**TG 18:1_34:3**

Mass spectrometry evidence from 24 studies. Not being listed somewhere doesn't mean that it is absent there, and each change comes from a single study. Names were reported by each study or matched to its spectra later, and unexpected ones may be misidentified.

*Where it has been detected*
- blood plasma (Homo sapiens)  4 studies
- iPSC-derived microglia (Homo sapiens)  2 studies
- liver (Mus musculus)  2 studies
- blood serum (Bos taurus)  1 study
- melanoma xenograft tumor (Homo sapiens with Mus musculus)  1 study
- blood serum (Homo sapiens)  1 study
- umbilical cord blood plasma (Homo sapiens)  1 study
- MCF-7 cells (Homo sapiens)  1 study
- T-47D cells (Homo sapiens)  1 study
- feces (Homo sapiens)  1 study
- A549 cells (Homo sapiens)  1 study
- T3M4 cells (Homo sapiens)  1 study
- HEK293 cells (Homo sapiens)  1 study
- microglia (Homo sapiens)  1 study
- bone marrow-derived macrophages (Mus musculus)  1 study
- liver tumor (Mus musculus)  1 study
- blood plasma (Mus musculus)  1 study
- brain (Mus musculus)  1 study
- microglia (Mus musculus)  1 study
- cortex (Mus musculus)  1 study
- white adipose tissue (Myotis lucifugus)  1 study
- liver (Rattus norvegicus)  1 study

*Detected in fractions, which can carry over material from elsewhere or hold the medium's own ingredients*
- SH-SY5Y cells, endolysosomes (Homo sapiens)  1 study

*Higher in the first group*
- long-chain triglyceride ketogenic diet vs control diet [plasma of mice bearing WM3000 human melanoma xenografts]: 1.8× (n=12)
- long-chain triglyceride ketogenic diet vs control diet [plasma of mice bearing WM47 human melanoma xenografts]: 1.7× (n=7)
- acetylated LDL preload vs untreated [bone marrow-derived macrophages from male C57BL/6J mice]: 23× (n=4)
- TLR2 ligand (48 h) vs untreated [bone marrow-derived macrophages from male C57BL/6J mice]: 1.8× (n=4)
- TLR3 ligand (48 h) vs untreated [bone marrow-derived macrophages from male C57BL/6J mice]: 17× (n=4)
- TLR4 ligand (48 h) vs untreated [bone marrow-derived macrophages from male C57BL/6J mice]: 35× (n=4); this study has 7 more such comparisons
- TLR3 ligand (24 h) vs untreated [bone marrow-derived macrophages differentiated in culture from C57BL/6J mice]: 2.3× (n=4)
- TLR4 ligand (24 h) vs untreated [bone marrow-derived macrophages differentiated in culture from C57BL/6J mice]: 1.5× (n=4)
- TLR2 ligand (48 h) vs untreated [bone marrow-derived macrophages differentiated in culture from C57BL/6J mice]: 1.9× (n=4)
- TLR3 ligand (48 h) vs untreated [bone marrow-derived macrophages differentiated in culture from C57BL/6J mice]: 14× (n=4); this study has 3 more such comparisons
- TLR2 ligand (48 h) vs untreated [bone marrow-derived macrophages from C57BL/6J mice]: 2.3× (n=4)
- TLR3 ligand (48 h) vs untreated [bone marrow-derived macrophages from C57BL/6J mice]: 20× (n=4)
- TLR4 ligand (48 h) vs untreated [bone marrow-derived macrophages from C57BL/6J mice]: 8× (n=4)
- TLR7 ligand (48 h) vs untreated [bone marrow-derived macrophages from C57BL/6J mice]: 6.9× (n=4); this study has 2 more such comparisons
- interferon-gamma vs untreated [bone marrow-derived macrophages from C57BL/6J mice, wild-type]: 2.1× (n=4)
- TLR3 ligand vs untreated [bone marrow-derived macrophages from C57BL/6J mice, wild-type]: 5.8× (n=4)
- TLR4 ligand vs untreated [bone marrow-derived macrophages from C57BL/6J mice, wild-type]: 2.6× (n=4)
- TLR4 ligand plus interferon-gamma vs untreated [bone marrow-derived macrophages from C57BL/6J mice, wild-type]: 12× (n=4); this study has 3 more such comparisons
- high fat diet vs control diet, both PBS injected [liver of adult male C57BL/6N mice]: 4.4× (n=4)
- chronic 10% CCl4 vs olive oil control [liver of adult male mice]: 1.6× (n=6)
- giredestrant (7 days) vs DMSO [human MCF-7 breast cancer cells]: 1.6× (n=4)
- giredestrant plus palbociclib (7 days) vs DMSO [human MCF-7 breast cancer cells]: 3.1× (n=4)